**metE – 5-methyltetrahydropteroyltriglutamate--homocysteine methyltransferase in Pseudomonas aeruginosa**

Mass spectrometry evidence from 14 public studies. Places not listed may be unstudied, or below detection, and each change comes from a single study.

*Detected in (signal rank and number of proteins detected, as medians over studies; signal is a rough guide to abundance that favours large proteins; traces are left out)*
  pellicle biofilm — rank 120 of 1800 (1 study)
  cultured cells — rank 1200 of 2800 (9 studies, middle half 740 to 1400)
  cultured cells (Pseudomonas aeruginosa with Pseudomonas phage WCHPA-P1) — rank 2200 of 3400 (1 study)
  intracellular in epithelial cells (Pseudomonas aeruginosa with Homo sapiens) — rank 2900 of 4200 (1 study)

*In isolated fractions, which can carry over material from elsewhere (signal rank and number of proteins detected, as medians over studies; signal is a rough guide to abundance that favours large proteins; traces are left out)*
  cultured cells, culture medium — rank 98 of 440 (1 study)

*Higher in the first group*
  10 µM calprotectin vs untreated, in Pseudomonas aeruginosa PA14 cells grown in metal-replete chemically defined medium: 6.8× (n=5)
  hydrogen peroxide (2 h) vs untreated 2 h control, in Pseudomonas aeruginosa clinical isolate LESB58 grown in cation-adjusted Mueller-Hinton broth: 2.4× (n=4)
  nutrient-replete growth vs 48 h nitrogen starvation, in Pseudomonas aeruginosa UCBPP-PA14 cells in MOPS minimal medium: 17× (n=4)
  6 h vs 1 h of growth, in Pseudomonas aeruginosa PA14 liquid cultures: 2.9× (n=4)
  10 h vs 1 h of growth, in Pseudomonas aeruginosa PA14 liquid cultures: 6.9× (n=4)

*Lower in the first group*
  oxaborole-resistant mutant 5 vs wild type, in Pseudomonas aeruginosa cultured in LB medium to early stationary phase: 4.1× (n=4)
  oxaborole-resistant mutant 7 vs wild type, in Pseudomonas aeruginosa cultured in LB medium to early stationary phase: 3.8× (n=4)
  oxaborole-resistant mutant 10 vs wild type, in Pseudomonas aeruginosa cultured in LB medium to early stationary phase: 4.2× (n=4)
  oxaborole-resistant mutant 11 vs wild type, in Pseudomonas aeruginosa cultured in LB medium to early stationary phase: 5× (n=4)
  10 µM D3 vs DMSO, in Pseudomonas aeruginosa PAO1 cells: 2.7× (n=4)